== Os07g0571600 (Chalcone--flavanone isomerase) in Oryza sativa ==

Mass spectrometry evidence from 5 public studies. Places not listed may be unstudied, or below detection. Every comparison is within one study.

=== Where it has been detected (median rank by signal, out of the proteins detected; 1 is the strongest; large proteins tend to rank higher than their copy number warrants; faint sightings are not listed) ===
  leaf: no. 1900 of 6800 (2 studies, 1500 to 2300)
  seedling: no. 2800 of 4200 (1 study)
  seed: no. 3500 of 6000 (1 study)
  shoot (Oryza sativa with Rhizoctonia solani): no. 3000 of 4300 (1 study)

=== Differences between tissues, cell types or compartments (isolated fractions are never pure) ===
  seed vs leaf — Oryza sativa — 2.2× higher (n=3)